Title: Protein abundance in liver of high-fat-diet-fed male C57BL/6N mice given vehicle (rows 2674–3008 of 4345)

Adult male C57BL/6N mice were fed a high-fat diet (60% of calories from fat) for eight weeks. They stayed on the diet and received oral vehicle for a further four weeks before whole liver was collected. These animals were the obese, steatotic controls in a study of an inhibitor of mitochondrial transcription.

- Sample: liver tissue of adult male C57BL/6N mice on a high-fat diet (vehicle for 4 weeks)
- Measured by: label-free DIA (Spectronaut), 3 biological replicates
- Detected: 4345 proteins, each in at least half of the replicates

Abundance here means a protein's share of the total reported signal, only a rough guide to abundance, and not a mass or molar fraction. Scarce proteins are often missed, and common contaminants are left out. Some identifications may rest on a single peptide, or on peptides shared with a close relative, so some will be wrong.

Mrps26: 19 ppm; Cnot1: 19 ppm; Hdac1: 19 ppm; Triap1: 19 ppm; Tysnd1: 19 ppm; Lamtor1: 19 ppm; Iba57: 19 ppm; Babam2: 19 ppm.
Hmox1: 19 ppm; Serping1: 19 ppm; Ube4a: 19 ppm; Cyp4f13: 19 ppm; Rwdd1: 19 ppm; Cyp2b9: 19 ppm; Prrc2c: 19 ppm; Tmem43: 19 ppm.
Plpp3: 18 ppm; Aasdhppt: 18 ppm; Ago2: 18 ppm; Snrnp40: 18 ppm; Numa1: 18 ppm; Coa6: 18 ppm; Mospd2: 18 ppm; Mrpl19: 18 ppm.
Cds2: 18 ppm; Hamp: 18 ppm; Fn3k: 18 ppm; Naglu: 18 ppm; Arsb: 18 ppm; Serpind1: 18 ppm; Hikeshi: 18 ppm; Hint3: 18 ppm.
Colgalt1: 18 ppm; Dtd2: 18 ppm; Bet1: 18 ppm; Gadd45gip1: 18 ppm; Dusp3: 18 ppm; Parl: 18 ppm; Ube2g1: 18 ppm; Mrpl22: 18 ppm.
Sgpp1: 18 ppm; Rai14: 18 ppm; Slc47a1: 18 ppm; Sae1: 18 ppm; Mrps7: 18 ppm; Tgoln1: 18 ppm; Mrpl28: 18 ppm; Ece1: 18 ppm.
Usp4: 18 ppm; Gtf2a1: 18 ppm; Uros: 18 ppm; C2cd2: 18 ppm; Ilf2: 18 ppm; Igkv5-39: 18 ppm; Prmt5: 18 ppm; Flot2: 18 ppm.
Rnmt: 18 ppm; Mrpl15: 18 ppm; Ier3ip1: 18 ppm; Mapk9: 17 ppm; Anxa1: 17 ppm; Mrps31: 17 ppm; Chil3: 17 ppm; Hexa: 17 ppm.
Klkb1: 17 ppm; Mrpl41: 17 ppm; Psmg1: 17 ppm; Farp1: 17 ppm; Adpgk: 17 ppm; Ubtf: 17 ppm; S100a9: 17 ppm; Mrps6: 17 ppm.
Tbce: 17 ppm; Trmt112: 17 ppm; Eif4ebp2: 17 ppm; Tmlhe: 17 ppm; Mrpl40: 17 ppm; Stam: 17 ppm; Nup210: 17 ppm; Clgn: 17 ppm.
Emc3: 17 ppm; Ankfy1: 17 ppm; Stxbp3: 17 ppm; Arih1: 17 ppm; Slc16a10: 17 ppm; Baiap2: 17 ppm; Nsun2: 17 ppm; Dync1li2: 17 ppm.
Col5a2: 17 ppm; Slmap: 17 ppm; Hbb-bh1: 17 ppm; Huwe1: 17 ppm; Lars2: 17 ppm; Gnpda1: 17 ppm; Sart3: 17 ppm; Uba3: 17 ppm.
Esyt1: 17 ppm; Edc4: 17 ppm; Tex264: 17 ppm; Tapt1: 17 ppm; Cadm1: 17 ppm; Cog2: 17 ppm; Impdh1: 17 ppm; Brcc3: 17 ppm.
Sorbs3: 17 ppm; Napsa: 17 ppm; Mrpl2: 17 ppm; Dhx29: 17 ppm; Fubp3: 17 ppm; Ppp3r1: 17 ppm; Pfdn4: 17 ppm; Fbxo3: 17 ppm.
Cavin2: 17 ppm; Icam1: 17 ppm; Rbm17: 16 ppm; Atp6v1c1: 16 ppm; Tns2: 16 ppm; Csnk1a1: 16 ppm; Cavin1: 16 ppm; Vkorc1l1: 16 ppm.
Mesd: 16 ppm; Parvb: 16 ppm; Psip1: 16 ppm; Gpr182: 16 ppm; Ahnak2: 16 ppm; Abcb6: 16 ppm; Add1: 16 ppm; Parp4: 16 ppm.
Vps36: 16 ppm; Nup155: 16 ppm; Mrpl4: 16 ppm; Shc1/Shc2: 16 ppm; Enpp1: 16 ppm; Pla2g15: 16 ppm; Dnajb4: 16 ppm; Serhl: 16 ppm.
Slc35d1: 16 ppm; Os9: 16 ppm; Ppm1k: 16 ppm; Phf5a: 16 ppm; Otud6b: 16 ppm; Sphk2: 16 ppm; Afg3l1: 16 ppm; Tollip: 16 ppm.
Arhgap1: 16 ppm; Smc1a: 16 ppm; Scamp1: 16 ppm; Cask: 16 ppm; Ddah2: 16 ppm; Cct6b: 16 ppm; Plekha6: 16 ppm; Gstp2: 16 ppm.
Aip: 16 ppm; Ciao3: 16 ppm; Cdk5: 16 ppm; Serpinb1a: 16 ppm; Chac2: 16 ppm; Gpx3: 16 ppm; Atxn7l3b: 16 ppm; Agt: 16 ppm.
Nedd4: 16 ppm; Dtd1: 16 ppm; C6: 16 ppm; Ccar2: 16 ppm; Ilvbl: 16 ppm; Mapk14: 16 ppm; Taf15: 16 ppm; Ppox: 16 ppm.
Odr4: 16 ppm; Tat: 16 ppm; Spg7: 16 ppm; Erg28: 16 ppm; Raph1: 16 ppm; Trappc1: 16 ppm; Ube2z: 16 ppm; Pcna: 16 ppm.
Mrpl11: 16 ppm; Gatd1: 16 ppm; Naa10: 16 ppm; Serpina6: 16 ppm; Mrps10: 16 ppm; Glb1: 16 ppm; Lrba: 16 ppm; Klc4: 15 ppm.
Hgsnat: 15 ppm; Dnajb1: 15 ppm; Ngly1: 15 ppm; Sqstm1: 15 ppm; Fam210a: 15 ppm; Ube3a: 15 ppm; Ppat: 15 ppm; Nid1: 15 ppm.
Sgsh: 15 ppm; Mcu: 15 ppm; Ttyh2: 15 ppm; Gbf1: 15 ppm; Gabarapl1: 15 ppm; Zyx: 15 ppm; Gprin3: 15 ppm; Eif2b3: 15 ppm.
Uap1l1: 15 ppm; Abcd1: 15 ppm; Clns1a: 15 ppm; Uqcc4: 15 ppm; Chmp1a: 15 ppm; Pex7: 15 ppm; Plch1: 15 ppm; Emd: 15 ppm.
Kdelr2: 15 ppm; Gga1: 15 ppm; Rab4a: 15 ppm; Amdhd2: 15 ppm; Rheb: 15 ppm; Farp2: 15 ppm; Hmgb2: 15 ppm; Oxa1l: 15 ppm.
Ctso: 15 ppm; Rpa2: 15 ppm; Cfi: 15 ppm; Tcirg1: 15 ppm; Chmp5: 15 ppm; Cyrib: 15 ppm; Nme3: 15 ppm; Ergic3: 15 ppm.
Atp2b1: 15 ppm; Tmem230: 15 ppm; Prmt1: 15 ppm; Jagn1: 15 ppm; Fam114a1: 15 ppm; Afg1l: 15 ppm; Commd3: 15 ppm; Chd4: 15 ppm.
Ybx3: 15 ppm; Rdh13: 15 ppm; Mtfr1l: 15 ppm; Elp1: 15 ppm; Copg2: 15 ppm; Pigbos1: 15 ppm; Sdsl: 15 ppm; Glg1: 15 ppm.
G6pdx: 15 ppm; Rarres2: 15 ppm; Cul5: 15 ppm; Sf3b6: 15 ppm; Cyp39a1: 15 ppm; Ppp2r5d: 14 ppm; Ube2r2: 14 ppm; Mcrip2: 14 ppm.
St3gal1: 14 ppm; Rap1gds1: 14 ppm; Cybc1: 14 ppm; Ublcp1: 14 ppm; Fads6: 14 ppm; Fdx2: 14 ppm; Septin10: 14 ppm; Miga2: 14 ppm.
Stx7: 14 ppm; Ank1: 14 ppm; Fbxo6: 14 ppm; Wbp11: 14 ppm; Nt5e: 14 ppm; Sft2d2: 14 ppm; Hnf4a: 14 ppm; Ogt: 14 ppm.
Higd1a: 14 ppm; Enpp3: 14 ppm; Gmpr2: 14 ppm; Abhd12: 14 ppm; Top2b: 14 ppm; Ggct: 14 ppm; Arfgef1: 14 ppm; Dtymk: 14 ppm.
Tm4sf4: 14 ppm; Ube2a: 14 ppm; Pisd: 14 ppm; Cyp20a1: 14 ppm; Babam1: 14 ppm; Slc27a4: 14 ppm; Grb14: 14 ppm; Stx5: 14 ppm.
Il1rap: 14 ppm; Ik: 14 ppm; Fam3c: 14 ppm; Snap29: 14 ppm; C8b: 14 ppm; Abcf3: 14 ppm; Tubg1/Tubg2: 14 ppm; Mrpl3: 14 ppm.
Selenot: 14 ppm; Kdsr: 14 ppm; Hmgn2: 14 ppm; Vti1b: 14 ppm; Mia3: 14 ppm; Ubl4a: 14 ppm; Xrn2: 14 ppm; Nptn: 14 ppm.
Sh3glb1: 14 ppm; Tjp3: 14 ppm; Tmem70: 14 ppm; Acsl4: 14 ppm; Fadd: 14 ppm; Timm29: 14 ppm; Lgals3: 14 ppm; Cygb: 14 ppm.
Tmem167a: 14 ppm; Ptk2: 14 ppm; Bst2: 14 ppm; Nadsyn1: 14 ppm; Vamp5: 14 ppm; Abcg8: 14 ppm; Uck1: 14 ppm; Flii: 14 ppm.
Ciapin1: 14 ppm; Scyl2: 13 ppm; Ccdc124: 13 ppm; Mrps35: 13 ppm; Atp6v0a1: 13 ppm; Ciao2b: 13 ppm; Msrb2: 13 ppm; Slc16a2: 13 ppm.
Dnph1: 13 ppm; Stxbp2: 13 ppm; Smarcc2: 13 ppm; Fuom: 13 ppm; P2rx4: 13 ppm; Hectd1: 13 ppm; Vbp1: 13 ppm; Mmgt1: 13 ppm.
Ranbp3: 13 ppm; Sdf2: 13 ppm; Apod: 13 ppm; Mrps9: 13 ppm; Abcf2: 13 ppm; Macroh2a2: 13 ppm; Snca: 13 ppm.